Adipocyte Atg7 deletion and proteins released by mouse gonadal white adipocytes after high-fat diet (1 to 274 of 1645)

Atg7 is an enzyme essential for autophagy because it is needed to attach LC3 to autophagosome membranes. Here it was deleted in mature fat cells by tamoxifen-activated Adipoq-driven Cre before 16 weeks of a 60% fat diet; control mice also received tamoxifen. Adipocytes floated from gonadal fat were cultured for about a day, and the proteins in the medium were compared between the two genotypes.

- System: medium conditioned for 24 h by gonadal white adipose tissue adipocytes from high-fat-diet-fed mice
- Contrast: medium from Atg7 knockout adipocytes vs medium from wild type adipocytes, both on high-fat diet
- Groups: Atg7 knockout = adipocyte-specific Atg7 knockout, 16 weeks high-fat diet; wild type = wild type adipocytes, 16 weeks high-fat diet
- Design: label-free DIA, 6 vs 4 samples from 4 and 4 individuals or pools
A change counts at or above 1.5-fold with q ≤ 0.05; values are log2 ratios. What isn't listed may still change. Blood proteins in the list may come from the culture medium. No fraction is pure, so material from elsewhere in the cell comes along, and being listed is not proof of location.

Of 6859 proteins compared, 684 were higher and 961 lower in “Atg7 knockout” than in “wild type”.

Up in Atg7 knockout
Serpinb9b: +3.2, 6/6 agree, q=0.01; Ptgr1: +2.8, 6/6 agree, q=0.01; Uchl1: +2.6, 6/6 agree, q=0.009; Fabp7: +2.3, 6/6 agree, q=0.01; Akr1b8: +2.3, 6/6 agree, q=0.01; Srxn1: +2.1, 6/6 agree, q=0.009; Aldoc: +2.1, 6/6 agree, q=0.009; Gsta3: +2.0, 6/6 agree, q=0.006; Sat2: +1.9, 6/6 agree, q=0.008; Pcdhb7: +1.9, 6/6 agree, q=0.01; Gclm: +1.9, 6/6 agree, q=0.006; Dnase2: +1.9, 6/6 agree, q=0.01.
Ahnak2: +1.9, 6/6 agree, q=0.01; Prdx1: +1.8, 6/6 agree, q=0.007; Akr1a1: +1.8, 6/6 agree, q=0.005; S100a4: +1.8, 6/6 agree, q=0.007; Ebna1bp2: +1.8, 4/4 agree, q=0.03; Alox5ap: +1.8, 6/6 agree, q=0.005; Myrip: +1.8, 6/6 agree, q=0.01; Polk: +1.7, 6/6 agree, q=0.02; Pim2: +1.7, 5/5 agree, q=0.02; Slc2a1: +1.7, 6/6 agree, q=0.003; Gclc: +1.7, 6/6 agree, q=0.005; Ugdh: +1.7, 6/6 agree, q=0.004.
Txnrd1: +1.6, 6/6 agree, q=0.009; Gstp1: +1.6, 6/6 agree, q=0.009; Ppt1: +1.6, 6/6 agree, q=0.02; Rps27l: +1.6, 6/6 agree, q=0.03; Smpdl3a: +1.6, 6/6 agree, q=0.009; Prcp: +1.6, 6/6 agree, q=0.009; Pdlim4: +1.5, 6/6 agree, q=0.01; Tnrc6a: +1.5, 6/6 agree, q=0.008; Atp1a3: +1.5, 6/6 agree, q=0.003; Pla2g15: +1.5, 6/6 agree, q=0.01; Pdlim2: +1.5, 6/6 agree, q=0.03; Rsrc2: +1.5, 6/6 agree, q=0.007.
Blvrb: +1.5, 6/6 agree, q=0.01; Epx: +1.5, 6/6 agree, q=0.05; Gsr: +1.5, 6/6 agree, q=0.006; Ttc28: +1.5, 6/6 agree, q=0.04; Itgb2: +1.5, 6/6 agree, q=0.003; Abhd4: +1.5, 6/6 agree, q=0.01; Cbr3: +1.5, 6/6 agree, q=0.01; Efcab6: +1.5, 5/5 agree, q=0.04; Ncf1: +1.4, 6/6 agree, q=0.01; Gstp2: +1.4, 6/6 agree, q=0.03; Itgam: +1.4, 6/6 agree, q=0.003; Esd: +1.4, 6/6 agree, q=0.01.
Txn: +1.4, 6/6 agree, q=0.008; Dpp7: +1.4, 6/6 agree, q=0.02; Mical1: +1.4, 6/6 agree, q=0.01; Cfap90: +1.4, 4/4 agree, q=0.008; Vat1: +1.4, 6/6 agree, q=0.009; Taldo1: +1.4, 6/6 agree, q=0.02; Slc16a3: +1.4, 6/6 agree, q=0.01; Hint1: +1.4, 6/6 agree, q=0.02; Layn: +1.4, 6/6 agree, q=0.05; Gpkow: +1.4, 6/6 agree, q=0.02; Efcab3: +1.4, 6/6 agree, q=0.02; Hira: +1.4, 6/6 agree, q=0.01.
Adss2: +1.3, 6/6 agree, q=0.01; Nqo1: +1.3, 6/6 agree, q=0.01; Plec: +1.3, 6/6 agree, q=0.02; Pkm: +1.3, 6/6 agree, q=0.01; Atp5if1: +1.3, 6/6 agree, q=0.02; Rnh1: +1.3, 6/6 agree, q=0.01; Apobr: +1.3, 6/6 agree, q=0.01; Ctsd: +1.3, 6/6 agree, q=0.02; Lrrfip1: +1.3, 6/6 agree, q=0.01; Cd300a: +1.3, 6/6 agree, q=0.01; Tuba4a: +1.3, 6/6 agree, q=0.01; Tma16: +1.3, 6/6 agree, q=0.02.
Arhgdib: +1.3, 6/6 agree, q=0.01; Hk3: +1.3, 6/6 agree, q=0.007; Gss: +1.3, 6/6 agree, q=0.008; Ugp2: +1.3, 6/6 agree, q=0.009; Pld3: +1.3, 6/6 agree, q=0.01; Abcb4: +1.3, 6/6 agree, q=0.009; Anxa4: +1.3, 6/6 agree, q=0.004; Serpinb6: +1.3, 6/6 agree, q=0.04; Wdr81: +1.3, 6/6 agree, q=0.006; Gstm1: +1.3, 6/6 agree, q=0.006; Fgd3: +1.3, 6/6 agree, q=0.01; Ireb2: +1.3, 6/6 agree, q=0.01.
Capg: +1.3, 6/6 agree, q=0.01; Ncf2: +1.3, 6/6 agree, q=0.01; Aldh1a2: +1.3, 6/6 agree, q=0.05; Lpcat2: +1.3, 6/6 agree, q=0.003; Arhgap45: +1.2, 6/6 agree, q=0.009; Bst1: +1.2, 6/6 agree, q=0.003; Nob1: +1.2, 6/6 agree, q=0.01; Noc4l: +1.2, 6/6 agree, q=0.02; F13a1: +1.2, 6/6 agree, q=0.02; Naga: +1.2, 6/6 agree, q=0.01; Kcnab2: +1.2, 6/6 agree, q=0.01; Creg1: +1.2, 6/6 agree, q=0.02.
Numbl: +1.2, 6/6 agree, q=0.01; Diaph1: +1.2, 6/6 agree, q=0.01; Isyna1: +1.2, 6/6 agree, q=0.008; Scly: +1.2, 6/6 agree, q=0.02; Sh3bgrl3: +1.2, 6/6 agree, q=0.01; Acot7: +1.2, 6/6 agree, q=0.01; Eri1: +1.2, 6/6 agree, q=0.02; Hsph1: +1.2, 6/6 agree, q=0.01; Lrrc20: +1.2, 6/6 agree, q=0.009; Kiaa0513: +1.2, 6/6 agree, q=0.01; Myo5a: +1.2, 6/6 agree, q=0.004; Fabp3: +1.2, 6/6 agree, q=0.03.
Nbeal2: +1.2, 6/6 agree, q=0.01; Psme4: +1.2, 6/6 agree, q=0.01; Crlf3: +1.2, 6/6 agree, q=0.01; Pcdh12: +1.2, 6/6 agree, q=0.03; Tbc1d10a: +1.2, 6/6 agree, q=0.02; Tfrc: +1.2, 6/6 agree, q=0.004; Flii: +1.2, 6/6 agree, q=0.009; Ccs: +1.2, 6/6 agree, q=0.009; S100a1: +1.2, 6/6 agree, q=0.005; Ctss: +1.2, 6/6 agree, q=0.03; Aprt: +1.2, 6/6 agree, q=0.02; Hmox1: +1.2, 6/6 agree, q=0.03.
Afg2a: +1.2, 6/6 agree, q=0.01; Tpm3: +1.2, 6/6 agree, q=0.02; Kctd5: +1.2, 6/6 agree, q=0.01; Xkr5: +1.1, 6/6 agree, q=0.007; Myh3: +1.1, 6/6 agree, q=0.02; Slc43a2: +1.1, 6/6 agree, q=0.009; Pla2g4a: +1.1, 6/6 agree, q=0.005; Rac2: +1.1, 6/6 agree, q=0.007; Lypla2: +1.1, 6/6 agree, q=0.01; Adgrv1: +1.1, 6/6 agree, q=0.01; Pycard: +1.1, 6/6 agree, q=0.02; Nhlrc3: +1.1, 6/6 agree, q=0.007.
Lsp1: +1.1, 6/6 agree, q=0.04; Ppfibp2: +1.1, 6/6 agree, q=0.01; Rpl36a: +1.1, 6/6 agree, q=0.02; Dtnbp1: +1.1, 6/6 agree, q=0.008; Limk1: +1.1, 5/5 agree, q=0.02.

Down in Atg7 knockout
Cxcl5: -6.1, 5/5 agree, q=0.007; Cxcl1: -4.5, 6/6 agree, q=0.001; Pf4: -4.5, 6/6 agree, q=0.005; Cpe: -4.2, 6/6 agree, q=0.003; Ccl7: -4.2, 6/6 agree, q=0.01; Cxcl16: -4.2, 6/6 agree, q=0.004; Ccl2: -4.1, 6/6 agree, q=0.005; Mmp3: -3.9, 4/4 agree, q=0.02; Mbip: -3.8, 6/6 agree, q=0.03; Sdc1: -3.7, 6/6 agree, q=0.02; Ntrk2: -3.4, 6/6 agree, q=0.02; Ptx3: -3.3, 6/6 agree, q=0.04; Ifit3: -3.3, 6/6 agree, q=0.007; Trp53i11: -3.2, 6/6 agree, q=0.003; Rarres2: -3.1, 6/6 agree, q=0.03; Paqr9: -3.1, 6/6 agree, q=0.03; Thbs1: -3.1, 6/6 agree, q=0.009; Il6: -3.1, 6/6 agree, q=0.006; H2-Q1: -3.1, 6/6 agree, q=0.01; Cavin3: -3.1, 6/6 agree, q=0.005; Csf1: -3.1, 6/6 agree, q=0.006; Isg20: -3.0, 6/6 agree, q=0.01; Serpine1: -3.0, 6/6 agree, q=0.01; Ercc6l2: -3.0, 6/6 agree, q=0.03; Ifit2: -3.0, 6/6 agree, q=0.004; Sgcb: -3.0, 6/6 agree, q=0.008.
B2m: -3.0, 6/6 agree, q=0.003; Lims2: -2.9, 6/6 agree, q=0.009; Tfr2: -2.9, 4/4 agree, q=0.005; Pdilt: -2.9, 5/5 agree, q=0.007; Arhgef5: -2.9, 5/5 agree, q=0.03; Cxcl2: -2.8, 6/6 agree, q=0.004; Tnfrsf12a: -2.8, 6/6 agree, q=0.003; Ddah1: -2.8, 6/6 agree, q=0.003; Tmem45b: -2.8, 4/4 agree, q=0.009; Fstl1: -2.8, 6/6 agree, q=0.003; Cavin1: -2.8, 6/6 agree, q=0.007; Dab2ip: -2.8, 6/6 agree, q=0.01; Sgce: -2.7, 6/6 agree, q=0.003; Sparcl1: -2.7, 6/6 agree, q=0.007; Dhrs7b: -2.7, 6/6 agree, q=0.003; Btbd19: -2.7, 6/6 agree, q=0.007; Tnfaip8l3: -2.7, 6/6 agree, q=0.01; Mcam: -2.7, 6/6 agree, q=0.003; Aoc3: -2.7, 6/6 agree, q=0.005; Nos3: -2.6, 6/6 agree, q=0.02; Syp: -2.6, 6/6 agree, q=0.004; Sorbs1: -2.6, 6/6 agree, q=0.004; Art3: -2.6, 6/6 agree, q=0.004; Sparc: -2.6, 6/6 agree, q=0.005; Prxl2c: -2.6, 6/6 agree, q=0.01; Col1a2: -2.5, 6/6 agree, q=0.01.
Ccdc80: -2.5, 6/6 agree, q=0.004; Ehd2: -2.5, 6/6 agree, q=0.004; Cavin2: -2.5, 6/6 agree, q=0.009; H2-Q7: -2.5, 4/4 agree, q=0.003; Cd59a: -2.5, 6/6 agree, q=0.01; Rtn2: -2.5, 6/6 agree, q=0.01; Cmpk2: -2.5, 6/6 agree, q=0.01; Mest: -2.5, 6/6 agree, q=0.006; Tln2: -2.5, 6/6 agree, q=0.004; Ccl9: -2.5, 6/6 agree, q=0.005; Tnc: -2.5, 6/6 agree, q=0.03; Igfbp7: -2.5, 6/6 agree, q=0.007; Cav2: -2.4, 6/6 agree, q=0.004; Trpc2: -2.4, 4/4 agree, q=0.04; Ppbp: -2.4, 6/6 agree, q=0.02; Gnai1: -2.4, 6/6 agree, q=0.007; Cst3: -2.4, 6/6 agree, q=0.004; Mme: -2.4, 6/6 agree, q=0.003; Parva: -2.3, 6/6 agree, q=0.003; Sod3: -2.3, 6/6 agree, q=0.003; Col1a1: -2.3, 6/6 agree, q=0.01; Lgmn: -2.3, 6/6 agree, q=0.008; Aox2: -2.3, 6/6 agree, q=0.04; Axl: -2.3, 6/6 agree, q=0.009; Pitpnm2: -2.3, 6/6 agree, q=0.04; Sult1a1: -2.3, 6/6 agree, q=0.03.
Iffo1: -2.3, 6/6 agree, q=0.008; Ca4: -2.3, 6/6 agree, q=0.01; Ctsl: -2.2, 6/6 agree, q=0.003; Fhl1: -2.2, 6/6 agree, q=0.007; Hao2: -2.2, 5/5 agree, q=0.01; Sncg: -2.2, 6/6 agree, q=0.007; Slc36a2: -2.2, 6/6 agree, q=0.009; Slc7a10: -2.2, 6/6 agree, q=0.003; Magi1: -2.2, 6/6 agree, q=0.02; Cd300lg: -2.2, 6/6 agree, q=0.004; Tcn2: -2.2, 6/6 agree, q=0.003; Angptl4: -2.2, 6/6 agree, q=0.01; Flrt3: -2.2, 6/6 agree, q=0.03; Plcb1: -2.2, 6/6 agree, q=0.004; Slc4a1: -2.2, 6/6 agree, q=0.005; Ccn1: -2.2, 5/5 agree, q=0.02; Hfe: -2.2, 6/6 agree, q=0.003; Spp1: -2.2, 6/6 agree, q=0.05; Rasip1: -2.1, 6/6 agree, q=0.02; Thbs2: -2.1, 5/5 agree, q=0.02; Tti2: -2.1, 5/5 agree, q=0.02; Mogat2: -2.1, 6/6 agree, q=0.01; Epb42: -2.1, 5/5 agree, q=0.01; Hspa12b: -2.1, 6/6 agree, q=0.03; Nnmt: -2.1, 6/6 agree, q=0.009; Gpd1: -2.1, 6/6 agree, q=0.004.
Cspg4: -2.1, 6/6 agree, q=0.003; Isg15: -2.1, 6/6 agree, q=0.01; Oaf: -2.1, 6/6 agree, q=0.006; Serpinf1: -2.1, 6/6 agree, q=0.03; Plxna2: -2.1, 6/6 agree, q=0.009; Mmp2: -2.1, 6/6 agree, q=0.004; Aqp1: -2.1, 6/6 agree, q=0.03; Pdk4: -2.1, 6/6 agree, q=0.003; Akap5: -2.1, 6/6 agree, q=0.006; Prps1: -2.1, 6/6 agree, q=0.004; Tnfrsf1b: -2.1, 6/6 agree, q=0.008; Slpi: -2.1, 6/6 agree, q=0.006; Lama5: -2.0, 6/6 agree, q=0.004; Cd274: -2.0, 6/6 agree, q=0.004; Robo4: -2.0, 5/5 agree, q=0.02; Ifit1: -2.0, 6/6 agree, q=0.04; F11r: -2.0, 6/6 agree, q=0.007; Cyp4f40: -2.0, 5/5 agree, q=0.02; Mpdz: -2.0, 6/6 agree, q=0.01; Tjp1: -2.0, 6/6 agree, q=0.01; Slc27a1: -2.0, 6/6 agree, q=0.01; Vldlr: -2.0, 5/5 agree, q=0.01; Enpp2: -2.0, 6/6 agree, q=0.01; Gdf15: -2.0, 6/6 agree, q=0.01; Plin4: -2.0, 6/6 agree, q=0.005; Echdc1: -2.0, 6/6 agree, q=0.003.
Nid2: -2.0, 6/6 agree, q=0.003; Erg: -2.0, 4/4 agree, q=0.02; Gpt: -2.0, 6/6 agree, q=0.007; Lep: -2.0, 6/6 agree, q=0.02; Adgrl2: -2.0, 5/5 agree, q=0.009; Tshr: -1.9, 6/6 agree, q=0.02; Matn1: -1.9, 5/5 agree, q=0.04.

Among the proteins raised with Atg7 loss are antioxidant enzymes controlled by NRF2: Srxn1, Gclc, Gclm, Txnrd1, Gsta3, Gstp1, Akr1b8 and Prdx1. This pattern fits the known activation of NRF2 when p62 accumulates in autophagy-deficient cells. Chemokines and cytokines (Cxcl5, Cxcl1, Ccl2, Ccl7, Il6, Csf1), Serpine1, Thbs1 and interferon-induced proteins fall sharply, but floated adipocyte preparations carry some stromal and immune cells, so part of this secreted signal may come from them. The six knockout replicates come from only four mice, so some are repeat measurements of the same animals.